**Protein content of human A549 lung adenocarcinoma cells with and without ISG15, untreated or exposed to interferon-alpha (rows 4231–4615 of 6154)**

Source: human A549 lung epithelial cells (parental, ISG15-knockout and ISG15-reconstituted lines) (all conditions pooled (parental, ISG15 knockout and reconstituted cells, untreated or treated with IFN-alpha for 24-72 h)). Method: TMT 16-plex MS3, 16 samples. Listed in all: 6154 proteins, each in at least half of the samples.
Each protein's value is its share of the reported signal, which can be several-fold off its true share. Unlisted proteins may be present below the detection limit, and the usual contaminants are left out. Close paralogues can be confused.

4231. RNF14 – E3 ubiquitin-protein ligase RNF14; 36 ppm
4232. GPRIN3 – G protein-regulated inducer of neurite outgrowth 3; 36 ppm
4233. NDUFAF5 – Arginine-hydroxylase NDUFAF5, mitochondrial; 36 ppm
4234. FCF1 – rRNA-processing protein FCF1 homolog; 36 ppm
4235. NFIL3 – Nuclear factor interleukin-3-regulated protein; 36 ppm
4236. AFAP1 – Actin filament-associated protein 1; 36 ppm
4237. OTULIN – Ubiquitin thioesterase otulin; 36 ppm
4238. WASHC3 – WASH complex subunit 3; 36 ppm
4239. PNPO – Pyridoxine-5'-phosphate oxidase; 36 ppm
4240. HIRA – Protein HIRA; 36 ppm
4241. TSPAN3 – Tetraspanin-3; 36 ppm
4242. PPP2CB – Serine/threonine-protein phosphatase 2A catalytic subunit beta isoform; 36 ppm
4243. NAA35 – N-alpha-acetyltransferase 35, NatC auxiliary subunit; 36 ppm
4244. TIA1 – Cytotoxic granule associated RNA binding protein TIA1; 36 ppm
4245. PLP2 – Proteolipid protein 2; 36 ppm
4246. INTS10 – Integrator complex subunit 10; 36 ppm
4247. HIF1AN – Hypoxia-inducible factor 1-alpha inhibitor; 36 ppm
4248. GLRX5 – Glutaredoxin-related protein 5, mitochondrial; 36 ppm
4249. GPT2 – Alanine aminotransferase 2; 36 ppm
4250. GOSR2 – Golgi SNAP receptor complex member 2; 36 ppm
4251. SPPL2A – Signal peptide peptidase-like 2A; 36 ppm
4252. STX12 – Syntaxin-12; 36 ppm
4253. MACROD1 – ADP-ribose glycohydrolase MACROD1; 36 ppm
4254. GSDMD – Gasdermin-D; 36 ppm
4255. ADPRS – ADP-ribosylhydrolase ARH3; 35 ppm
4256. UTP23 – rRNA-processing protein UTP23 homolog; 35 ppm
4257. POP7 – Ribonuclease P protein subunit p20; 35 ppm
4258. TAF10 – Transcription initiation factor TFIID subunit 10; 35 ppm
4259. SUN2 – SUN domain-containing protein 2; 35 ppm
4260. PLAU – Urokinase-type plasminogen activator; 35 ppm
4261. RPP38 – Ribonuclease P protein subunit p38; 35 ppm
4262. GGA1 – ADP-ribosylation factor-binding protein GGA1; 35 ppm
4263. DCAF8 – DDB1- and CUL4-associated factor 8; 35 ppm
4264. SORT1 – Sortilin; 35 ppm
4265. ARPP19 – cAMP-regulated phosphoprotein 19; 35 ppm
4266. UCK2 – Uridine-cytidine kinase 2; 35 ppm
4267. CIC – Protein capicua homolog; 35 ppm
4268. LSM8 – U6 snRNA-associated Sm-like protein LSm8; 35 ppm
4269. CDKAL1 – Threonylcarbamoyladenosine tRNA methylthiotransferase; 35 ppm
4270. STXBP4 – Syntaxin-binding protein 4; 35 ppm
4271. MACO1 – Macoilin; 35 ppm
4272. CPNE2 – Copine-2; 35 ppm
4273. NSMCE1 – Non-structural maintenance of chromosomes element 1 homolog; 35 ppm
4274. PINX1 – PIN2/TERF1-interacting telomerase inhibitor 1; 35 ppm
4275. PEAK1 – Inactive tyrosine-protein kinase PEAK1; 35 ppm
4276. BRK1 – Protein BRICK1; 35 ppm
4277. SELENBP1 – Methanethiol oxidase; 35 ppm
4278. MARK3 – MAP/microtubule affinity-regulating kinase 3; 35 ppm
4279. CEP43 – Centrosomal protein 43; 35 ppm
4280. IFT27 – Intraflagellar transport protein 27 homolog; 35 ppm
4281. ATRN – Attractin; 35 ppm
4282. UBE3B – Ubiquitin-protein ligase E3B; 35 ppm
4283. GALNT10 – Polypeptide N-acetylgalactosaminyltransferase 10; 35 ppm
4284. KLHL12 – Kelch-like protein 12; 35 ppm
4285. TMEM123 – Porimin; 35 ppm
4286. NDUFAF1 – Complex I intermediate-associated protein 30, mitochondrial; 35 ppm
4287. PUDP – Pseudouridine-5'-phosphatase; 35 ppm
4288. NUP58 – Nucleoporin p58/p45; 35 ppm
4289. PDCL – Phosducin-like protein; 35 ppm
4290. MAEA – E3 ubiquitin-protein transferase MAEA; 35 ppm
4291. ZNG1A – Zinc-regulated GTPase metalloprotein activator 1A; 35 ppm
4292. TSEN2 – tRNA-splicing endonuclease subunit Sen2; 35 ppm
4293. INSR – Insulin receptor; 35 ppm
4294. PCTP – Phosphatidylcholine transfer protein; 35 ppm
4295. WBP2 – WW domain-binding protein 2; 35 ppm
4296. RILPL1 – RILP-like protein 1; 35 ppm
4297. KDM6A – Lysine-specific demethylase 6A; 35 ppm
4298. SYF2 – Pre-mRNA-splicing factor SYF2; 34 ppm
4299. SMG9 – Nonsense-mediated mRNA decay factor SMG9; 34 ppm
4300. BCAS3 – BCAS3 microtubule associated cell migration factor; 34 ppm
4301. PLD1 – Phospholipase D1; 34 ppm
4302. ZCRB1 – Zinc finger CCHC-type and RNA-binding motif-containing protein 1; 34 ppm
4303. BCORL1 – BCL-6 corepressor-like protein 1; 34 ppm
4304. HACD2 – Very-long-chain (3R)-3-hydroxyacyl-CoA dehydratase 2; 34 ppm
4305. DUSP23 – Dual specificity protein phosphatase 23; 34 ppm
4306. TRMT61A – tRNA (adenine(58)-N(1))-methyltransferase catalytic subunit TRMT61A; 34 ppm
4307. LRWD1 – Leucine-rich repeat and WD repeat-containing protein 1; 34 ppm
4308. CHCHD1 – Small ribosomal subunit protein mS37; 34 ppm
4309. PFKFB2 – 6-phosphofructo-2-kinase/fructose-2,6-bisphosphatase 2; 34 ppm
4310. ESS2 – Splicing factor ESS-2 homolog; 34 ppm
4311. NXT2 – NTF2-related export protein 2; 34 ppm
4312. DNASE2 – Deoxyribonuclease-2-alpha; 34 ppm
4313. ETNK1 – Ethanolamine kinase 1; 34 ppm
4314. COG8 – Conserved oligomeric Golgi complex subunit 8; 34 ppm
4315. CHUK – Inhibitor of nuclear factor kappa-B kinase subunit alpha; 34 ppm
4316. LAMTOR1 – Ragulator complex protein LAMTOR1; 34 ppm
4317. PPP3CC – Serine/threonine-protein phosphatase 2B catalytic subunit gamma isoform; 34 ppm
4318. ITSN1 – Intersectin-1; 34 ppm
4319. ENDOD1 – Endonuclease domain-containing 1 protein; 34 ppm
4320. SYTL4 – Synaptotagmin-like protein 4; 34 ppm
4321. IVNS1ABP – Influenza virus NS1A-binding protein; 34 ppm
4322. GBP3 – Guanylate-binding protein 3; 34 ppm
4323. UHRF1 – E3 ubiquitin-protein ligase UHRF1; 34 ppm
4324. LCN2 – Neutrophil gelatinase-associated lipocalin; 34 ppm
4325. ANAPC2 – Anaphase-promoting complex subunit 2; 34 ppm
4326. ARL6IP1 – ADP-ribosylation factor-like protein 6-interacting protein 1; 34 ppm
4327. CCS – Copper chaperone for superoxide dismutase; 34 ppm
4328. NUBP1 – Cytosolic Fe-S cluster assembly factor NUBP1; 34 ppm
4329. PPP1R18 – Phostensin; 34 ppm
4330. RABGEF1 – Rab5 GDP/GTP exchange factor; 34 ppm
4331. LTV1 – Protein LTV1 homolog; 34 ppm
4332. NFYB – Nuclear transcription factor Y subunit beta; 34 ppm
4333. ANAPC10 – Anaphase-promoting complex subunit 10; 34 ppm
4334. PM20D2 – Xaa-Arg dipeptidase; 34 ppm
4335. SLAIN2 – SLAIN motif-containing protein 2; 33 ppm
4336. MAST4 – Microtubule-associated serine/threonine-protein kinase 4; 33 ppm
4337. MALSU1 – Mitochondrial assembly of ribosomal large subunit protein 1; 33 ppm
4338. TTF1 – Transcription termination factor 1; 33 ppm
4339. CORO2A – Coronin-2A; 33 ppm
4340. YIPF3 – Protein YIPF3; 33 ppm
4341. SSH3 – Protein phosphatase Slingshot homolog 3; 33 ppm
4342. SLC38A1 – Sodium-coupled neutral amino acid symporter 1; 33 ppm
4343. CXXC1 – CXXC-type zinc finger protein 1; 33 ppm
4344. WARS2 – Tryptophan--tRNA ligase, mitochondrial; 33 ppm
4345. GLDC – Glycine dehydrogenase (decarboxylating), mitochondrial; 33 ppm
4346. TP53I11 – Tumor protein p53-inducible protein 11; 33 ppm
4347. SCAMP4 – Secretory carrier-associated membrane protein 4; 33 ppm
4348. KIFC1 – Kinesin-like protein KIFC1; 33 ppm
4349. RBMS1 – RNA-binding motif, single-stranded-interacting protein 1; 33 ppm
4350. CIR1 – Corepressor interacting with RBPJ 1; 33 ppm
4351. RNPC3 – RNA-binding region-containing protein 3; 33 ppm
4352. PARVB – Beta-parvin; 33 ppm
4353. AAMDC – Mth938 domain-containing protein; 33 ppm
4354. FUT8 – Alpha-(1,6)-fucosyltransferase; 33 ppm
4355. CKS1B – Cyclin-dependent kinases regulatory subunit 1; 33 ppm
4356. NUP42 – Nucleoporin NUP42; 33 ppm
4357. HYPK – Huntingtin-interacting protein K; 33 ppm
4358. BLOC1S1 – Biogenesis of lysosome-related organelles complex 1 subunit 1; 33 ppm
4359. PEF1 – Peflin; 33 ppm
4360. MAFG – Transcription factor MafG; 33 ppm
4361. BRCC3 – Lys-63-specific deubiquitinase BRCC36; 33 ppm
4362. NDE1 – Nuclear distribution protein nudE homolog 1; 33 ppm
4363. TJP3 – Tight junction protein ZO-3; 33 ppm
4364. C1D – Nuclear nucleic acid-binding protein C1D; 33 ppm
4365. FXN – Frataxin, mitochondrial; 33 ppm
4366. RASA1 – Ras GTPase-activating protein 1; 33 ppm
4367. PALM – Paralemmin-1; 33 ppm
4368. FAF1 – FAS-associated factor 1; 33 ppm
4369. MRPL51 – Large ribosomal subunit protein mL51; 33 ppm
4370. UBR3 – E3 ubiquitin-protein ligase UBR3; 33 ppm
4371. SNRNP27 – U4/U6.U5 small nuclear ribonucleoprotein 27 kDa protein; 33 ppm
4372. TRAPPC9 – Trafficking protein particle complex subunit 9; 33 ppm
4373. MYO9A – Unconventional myosin-IXa; 33 ppm
4374. LYSMD2 – LysM and putative peptidoglycan-binding domain-containing protein 2; 33 ppm
4375. AIDA – Axin interactor, dorsalization-associated protein; 33 ppm
4376. OTUD6B – Deubiquitinase OTUD6B; 33 ppm
4377. RPL36A – Large ribosomal subunit protein eL42; 33 ppm
4378. VPS37B – Vacuolar protein sorting-associated protein 37B; 33 ppm
4379. SLC26A2 – Sulfate transporter; 33 ppm
4380. ANK3 – Ankyrin-3; 33 ppm
4381. HTT – Huntingtin; 33 ppm
4382. RSRC2 – Arginine/serine-rich coiled-coil protein 2; 33 ppm
4383. FLYWCH2 – FLYWCH family member 2; 32 ppm
4384. AP1S1 – AP-1 complex subunit sigma-1A; 32 ppm
4385. HSPA13 – Heat shock 70 kDa protein 13; 32 ppm
4386. RBKS – Ribokinase; 32 ppm
4387. GADD45GIP1 – Large ribosomal subunit protein mL64; 32 ppm
4388. ARK2N – Protein ARK2N; 32 ppm
4389. CHMP4C – Charged multivesicular body protein 4c; 32 ppm
4390. ARL4C – ADP-ribosylation factor-like protein 4C; 32 ppm
4391. BICD1 – Protein bicaudal D homolog 1; 32 ppm
4392. ENDOG – Endonuclease G, mitochondrial; 32 ppm
4393. SIRT5 – NAD-dependent protein deacylase sirtuin-5, mitochondrial; 32 ppm
4394. NDUFAB1 – Acyl carrier protein, mitochondrial; 32 ppm
4395. GUF1 – Translation factor GUF1, mitochondrial; 32 ppm
4396. SLC25A15 – Mitochondrial ornithine transporter 1; 32 ppm
4397. MAP4K4 – Mitogen-activated protein kinase kinase kinase kinase 4; 32 ppm
4398. LZTFL1 – Leucine zipper transcription factor-like protein 1; 32 ppm
4399. MED10 – Mediator of RNA polymerase II transcription subunit 10; 32 ppm
4400. ACBD4 – Acyl-CoA-binding domain-containing protein 4; 32 ppm
4401. UBE2S – Ubiquitin-conjugating enzyme E2 S; 32 ppm
4402. TMEM87B – Transmembrane protein 87B; 32 ppm
4403. COQ6 – Ubiquinone biosynthesis monooxygenase COQ6, mitochondrial; 32 ppm
4404. GLTP – Glycolipid transfer protein; 32 ppm
4405. H3-3A – Histone H3.3; 32 ppm
4406. MTNAP1 – Mitochondrial nucleoid-associated protein 1; 32 ppm
4407. EIF4E2 – Eukaryotic translation initiation factor 4E type 2; 32 ppm
4408. MAP4K3 – Mitogen-activated protein kinase kinase kinase kinase 3; 32 ppm
4409. CBFB – Core-binding factor subunit beta; 32 ppm
4410. MIF4GD – MIF4G domain-containing protein; 32 ppm
4411. SVIP – Small VCP/p97-interacting protein; 32 ppm
4412. POLR2G – DNA-directed RNA polymerase II subunit RPB7; 32 ppm
4413. AGO1 – Protein argonaute-1; 32 ppm
4414. SLC25A25 – Mitochondrial adenyl nucleotide antiporter SLC25A25; 32 ppm
4415. ZC3HAV1L – Zinc finger CCCH-type antiviral protein 1-like; 32 ppm
4416. WWC1 – Protein KIBRA; 32 ppm
4417. MTG1 – Mitochondrial ribosome-associated GTPase 1; 32 ppm
4418. PPM1H – Protein phosphatase 1H; 32 ppm
4419. MIF – Macrophage migration inhibitory factor; 32 ppm
4420. ATRAID – All-trans retinoic acid-induced differentiation factor; 32 ppm
4421. UBA7 – Ubiquitin-like modifier-activating enzyme 7; 32 ppm
4422. C11orf98 – Uncharacterized protein C11orf98; 32 ppm
4423. BCKDHB – 2-oxoisovalerate dehydrogenase subunit beta, mitochondrial; 32 ppm
4424. ITGA5 – Integrin alpha-5; 31 ppm
4425. WDR13 – WD repeat-containing protein 13; 31 ppm
4426. RBFOX2 – RNA binding protein fox-1 homolog 2; 31 ppm
4427. LYPLA2 – Acyl-protein thioesterase 2; 31 ppm
4428. SLC35E1 – Solute carrier family 35 member E1; 31 ppm
4429. PLXNA1 – Plexin-A1; 31 ppm
4430. SAMD4B – Protein Smaug homolog 2; 31 ppm
4431. CDC26 – Anaphase-promoting complex subunit CDC26; 31 ppm
4432. MT-ATP8 – ATP synthase F(0) complex subunit 8; 31 ppm
4433. UBE2G1 – Ubiquitin-conjugating enzyme E2 G1; 31 ppm
4434. LDAH – Lipid droplet-associated hydrolase; 31 ppm
4435. HDAC6 – Protein deacetylase HDAC6; 31 ppm
4436. AMIGO2 – Amphoterin-induced protein 2; 31 ppm
4437. SLC39A6 – Zinc transporter ZIP6; 31 ppm
4438. NT5DC3 – 5'-nucleotidase domain-containing protein 3; 31 ppm
4439. MTERF4 – Transcription termination factor 4, mitochondrial; 31 ppm
4440. PI4K2B – Phosphatidylinositol 4-kinase type 2-beta; 31 ppm
4441. C11orf54 – Ester hydrolase C11orf54; 31 ppm
4442. POLR2C – DNA-directed RNA polymerase II subunit RPB3; 31 ppm
4443. CDH6 – Cadherin-6; 31 ppm
4444. PHACTR4 – Phosphatase and actin regulator 4; 31 ppm
4445. NEPRO – Nucleolus and neural progenitor protein; 31 ppm
4446. CDCA8 – Borealin; 31 ppm
4447. UBL5 – Ubiquitin-like protein 5; 31 ppm
4448. ABHD17B – Alpha/beta hydrolase domain-containing protein 17B; 31 ppm
4449. HUS1 – Checkpoint protein HUS1; 31 ppm
4450. RAB23 – Ras-related protein Rab-23; 31 ppm
4451. FBLIM1 – Filamin-binding LIM protein 1; 31 ppm
4452. NOC4L – Nucleolar complex protein 4 homolog; 31 ppm
4453. CHD1L – Chromodomain-helicase-DNA-binding protein 1-like; 31 ppm
4454. COPZ1 – Coatomer subunit zeta-1; 31 ppm
4455. H2AC18 – Histone H2A type 2-A; 31 ppm
4456. IPO8 – Importin-8; 31 ppm
4457. BCR – Breakpoint cluster region protein; 31 ppm
4458. SH3PXD2A – SH3 and PX domain-containing protein 2A; 31 ppm
4459. NIT1 – Deaminated glutathione amidase; 31 ppm
4460. TAOK2 – Serine/threonine-protein kinase TAO2; 31 ppm
4461. GON4L – GON-4-like protein; 31 ppm
4462. DRAP1 – Dr1-associated corepressor; 31 ppm
4463. THAP12 – 52 kDa repressor of the inhibitor of the protein kinase; 31 ppm
4464. WDFY1 – WD repeat and FYVE domain-containing protein 1; 31 ppm
4465. ROR1 – Inactive tyrosine-protein kinase transmembrane receptor ROR1; 31 ppm
4466. TPPP – Tubulin polymerization-promoting protein; 31 ppm
4467. COQ7 – NADPH-dependent 3-demethoxyubiquinone 3-hydroxylase, mitochondrial; 31 ppm
4468. SHCBP1 – SHC SH2 domain-binding protein 1; 31 ppm
4469. PTGR2 – Prostaglandin reductase 2; 31 ppm
4470. GM2A – Ganglioside GM2 activator; 31 ppm
4471. C11orf68 – UPF0696 protein C11orf68; 31 ppm
4472. ATP5MF – ATP synthase F(0) complex subunit f, mitochondrial; 31 ppm
4473. MCUR1 – Mitochondrial calcium uniporter regulator 1; 31 ppm
4474. MRTFB – Myocardin-related transcription factor B; 31 ppm
4475. CYBA – Cytochrome b-245 light chain; 31 ppm
4476. PTPN9 – Tyrosine-protein phosphatase non-receptor type 9; 31 ppm
4477. B3GLCT – Beta-1,3-glucosyltransferase; 31 ppm
4478. TARS3 – Threonine--tRNA ligase 2, cytoplasmic; 31 ppm
4479. MTFR1L – Mitochondrial fission regulator 1-like; 31 ppm
4480. ARV1 – Protein ARV1; 30 ppm
4481. METTL2A – tRNA N(3)-cytidine methyltransferase METTL2A; 30 ppm
4482. POGLUT3 – Protein O-glucosyltransferase 3; 30 ppm
4483. BMPR1B – Bone morphogenetic protein receptor type-1B; 30 ppm
4484. CWC25 – Pre-mRNA-splicing factor CWC25 homolog; 30 ppm
4485. CASP6 – Caspase-6; 30 ppm
4486. S100A3 – Protein S100-A3; 30 ppm
4487. PNPLA8 – Calcium-independent phospholipase A2-gamma; 30 ppm
4488. VANGL1 – Vang-like protein 1; 30 ppm
4489. MB – Myoglobin; 30 ppm
4490. GIT2 – ARF GTPase-activating protein GIT2; 30 ppm
4491. AP4B1 – AP-4 complex subunit beta-1; 30 ppm
4492. RGS10 – Regulator of G-protein signaling 10; 30 ppm
4493. KDM1B – Lysine-specific histone demethylase 2; 30 ppm
4494. BCOR – BCL-6 corepressor; 30 ppm
4495. C1orf174 – UPF0688 protein C1orf174; 30 ppm
4496. DICER1 – Endoribonuclease Dicer; 30 ppm
4497. PRKCQ – Protein kinase C theta type; 30 ppm
4498. BAP1 – Ubiquitin carboxyl-terminal hydrolase BAP1; 30 ppm
4499. CASC3 – Protein CASC3; 30 ppm
4500. MGMT – Methylated-DNA--protein-cysteine methyltransferase; 30 ppm
4501. STK4 – Serine/threonine-protein kinase 4; 30 ppm
4502. CALCOCO1 – Calcium-binding and coiled-coil domain-containing protein 1; 30 ppm
4503. STK38 – Serine/threonine-protein kinase 38; 30 ppm
4504. RSRC1 – Serine/Arginine-related protein 53; 30 ppm
4505. GOLGA7 – Golgin subfamily A member 7; 30 ppm
4506. ATG16L1 – Autophagy-related protein 16-1; 30 ppm
4507. NEK7 – Serine/threonine-protein kinase Nek7; 30 ppm
4508. NSD3 – Histone-lysine N-methyltransferase NSD3; 30 ppm
4509. DHRS7B – Dehydrogenase/reductase SDR family member 7B; 30 ppm
4510. GDAP2 – Ganglioside-induced differentiation-associated protein 2; 30 ppm
4511. SLC25A19 – Mitochondrial thiamine pyrophosphate carrier; 30 ppm
4512. COASY – Bifunctional coenzyme A synthase; 30 ppm
4513. XPR1 – Solute carrier family 53 member 1; 30 ppm
4514. ZBTB11 – Zinc finger and BTB domain-containing protein 11; 30 ppm
4515. ERN1 – Serine/threonine-protein kinase/endoribonuclease IRE1; 30 ppm
4516. ACTR8 – Actin-related protein 8; 30 ppm
4517. LRRC57 – Leucine-rich repeat-containing protein 57; 30 ppm
4518. MLLT1 – Protein ENL; 30 ppm
4519. CHCHD6 – MICOS complex subunit MIC25; 30 ppm
4520. ARL6IP5 – PRA1 family protein 3; 30 ppm
4521. LGALS9 – Galectin-9; 30 ppm
4522. SERP1 – Stress-associated endoplasmic reticulum protein 1; 30 ppm
4523. BCLAF3 – BCLAF1 and THRAP3 family member 3; 30 ppm
4524. PPHLN1 – Periphilin-1; 30 ppm
4525. MORC4 – MORC family CW-type zinc finger protein 4; 30 ppm
4526. OTUD7B – OTU domain-containing protein 7B; 30 ppm
4527. TK2 – Thymidine kinase 2, mitochondrial; 30 ppm
4528. IFI6 – Interferon alpha-inducible protein 6; 30 ppm
4529. TTC4 – Tetratricopeptide repeat protein 4; 30 ppm
4530. RXYLT1 – Ribitol-5-phosphate xylosyltransferase 1; 30 ppm
4531. PTTG1IP – Pituitary tumor-transforming gene 1 protein-interacting protein; 30 ppm
4532. ARPIN – Arpin; 29 ppm
4533. NACC1 – Nucleus accumbens-associated protein 1; 29 ppm
4534. RPL22L1 – Ribosomal protein eL22-like; 29 ppm
4535. GPCPD1 – Glycerophosphocholine phosphodiesterase GPCPD1; 29 ppm
4536. DVL2 – Segment polarity protein dishevelled homolog DVL-2; 29 ppm
4537. WIPI2 – WD repeat domain phosphoinositide-interacting protein 2; 29 ppm
4538. MOB1B – MOB kinase activator 1B; 29 ppm
4539. IGSF3 – Immunoglobulin superfamily member 3; 29 ppm
4540. ZNF343 – Zinc finger protein 343; 29 ppm
4541. NMRAL1 – NmrA-like family domain-containing protein 1; 29 ppm
4542. TRNAU1AP – tRNA selenocysteine 1-associated protein 1; 29 ppm
4543. PLGRKT – Plasminogen receptor (KT); 29 ppm
4544. VMP1 – Vacuole membrane protein 1; 29 ppm
4545. MBLAC2 – Acyl-coenzyme A thioesterase MBLAC2; 29 ppm
4546. PWWP2A – PWWP domain-containing protein 2A; 29 ppm
4547. MED23 – Mediator of RNA polymerase II transcription subunit 23; 29 ppm
4548. JCAD – Junctional cadherin 5-associated protein; 29 ppm
4549. GATB – Glutamyl-tRNA(Gln) amidotransferase subunit B, mitochondrial; 29 ppm
4550. IPO11 – Importin-11; 29 ppm
4551. PSMB9 – Proteasome subunit beta type-9; 29 ppm
4552. DERPC – Decreased expression in renal and prostate cancer protein; 29 ppm
4553. FAM120C – Constitutive coactivator of PPAR-gamma-like protein 2; 29 ppm
4554. CC2D2A – Coiled-coil and C2 domain-containing protein 2A; 29 ppm
4555. DDA1 – DET1- and DDB1-associated protein 1; 29 ppm
4556. METTL1 – tRNA (guanine-N(7)-)-methyltransferase; 29 ppm
4557. PPP2R5E – Serine/threonine-protein phosphatase 2A 56 kDa regulatory subunit epsilon isoform; 29 ppm
4558. AGTRAP – Type-1 angiotensin II receptor-associated protein; 29 ppm
4559. PLEKHF2 – Pleckstrin homology domain-containing family F member 2; 29 ppm
4560. TBC1D10B – TBC1 domain family member 10B; 29 ppm
4561. DYNLT1 – Dynein light chain Tctex-type 1; 29 ppm
4562. RAF1 – RAF proto-oncogene serine/threonine-protein kinase; 29 ppm
4563. RPUSD2 – Pseudouridylate synthase RPUSD2; 29 ppm
4564. XIAP – E3 ubiquitin-protein ligase XIAP; 29 ppm
4565. FKBP7 – Peptidyl-prolyl cis-trans isomerase FKBP7; 29 ppm
4566. CDK5RAP1 – Mitochondrial tRNA methylthiotransferase CDK5RAP1; 29 ppm
4567. STARD3NL – STARD3 N-terminal-like protein; 29 ppm
4568. DSCC1 – Sister chromatid cohesion protein DCC1; 29 ppm
4569. NABP2 – SOSS complex subunit B1; 29 ppm
4570. TCIRG1 – V-type proton ATPase 116 kDa subunit a 3; 29 ppm
4571. SNX8 – Sorting nexin-8; 29 ppm
4572. PRKD1 – Serine/threonine-protein kinase D1; 29 ppm
4573. ACSS1 – Acetyl-coenzyme A synthetase 2-like, mitochondrial; 29 ppm
4574. PKDREJ – Polycystin family receptor for egg jelly; 29 ppm
4575. ISYNA1 – Inositol-3-phosphate synthase 1; 29 ppm
4576. TBPL2 – TATA box-binding protein-like 2; 29 ppm
4577. P3H4 – Endoplasmic reticulum protein SC65; 29 ppm
4578. ABL2 – Tyrosine-protein kinase ABL2; 29 ppm
4579. RNF114 – E3 ubiquitin-protein ligase RNF114; 29 ppm
4580. COMMD2 – COMM domain-containing protein 2; 29 ppm
4581. HLA-F – HLA class I histocompatibility antigen, alpha chain F; 29 ppm
4582. TRIM27 – Zinc finger protein RFP; 29 ppm
4583. DGCR8 – Microprocessor complex subunit DGCR8; 29 ppm
4584. UBA52 – Ubiquitin-ribosomal protein eL40 fusion protein; 28 ppm
4585. TTI1 – TELO2-interacting protein 1 homolog; 28 ppm
4586. PYROXD2 – Pyridine nucleotide-disulfide oxidoreductase domain-containing protein 2; 28 ppm
4587. TNRC6B – Trinucleotide repeat-containing gene 6B protein; 28 ppm
4588. PPP1R37 – Protein phosphatase 1 regulatory subunit 37; 28 ppm
4589. ELP2 – Elongator complex protein 2; 28 ppm
4590. KDM4A – Lysine-specific demethylase 4A; 28 ppm
4591. MGLL – Monoglyceride lipase; 28 ppm
4592. SPOUT1 – 28S rRNA (uridine-N(3))-methyltransferase; 28 ppm
4593. ZMIZ1 – Zinc finger MIZ domain-containing protein 1; 28 ppm
4594. UBL4A – Ubiquitin-like protein 4A; 28 ppm
4595. JTB – Protein JTB; 28 ppm
4596. CIAO2B – Cytosolic iron-sulfur assembly component 2B; 28 ppm
4597. BTF3L4 – Transcription factor BTF3 homolog 4; 28 ppm
4598. ZNF330 – Zinc finger protein 330; 28 ppm
4599. IRS2 – Insulin receptor substrate 2; 28 ppm
4600. UBTD2 – Ubiquitin domain-containing protein 2; 28 ppm
4601. DNPEP – Aspartyl aminopeptidase; 28 ppm
4602. ZNF384 – Zinc finger protein 384; 28 ppm
4603. SNAPIN – SNARE-associated protein Snapin; 28 ppm
4604. ZNF830 – Zinc finger protein 830; 28 ppm
4605. UBP1 – Upstream-binding protein 1; 28 ppm
4606. SAP30L – Histone deacetylase complex subunit SAP30L; 28 ppm
4607. PLCG2 – 1-phosphatidylinositol 4,5-bisphosphate phosphodiesterase gamma-2; 28 ppm
4608. KAT8 – Histone acetyltransferase KAT8; 28 ppm
4609. POLD2 – DNA polymerase delta subunit 2; 28 ppm
4610. COX11 – Cytochrome c oxidase assembly protein COX11, mitochondrial; 28 ppm
4611. ACOX3 – Peroxisomal acyl-coenzyme A oxidase 3; 28 ppm
4612. ATAD5 – ATPase family AAA domain-containing protein 5; 28 ppm
4613. KIAA1191 – Putative monooxygenase p33MONOX; 28 ppm
4614. IFITM3 – Interferon-induced transmembrane protein 3; 28 ppm
4615. PLCG1 – 1-phosphatidylinositol 4,5-bisphosphate phosphodiesterase gamma-1; 28 ppm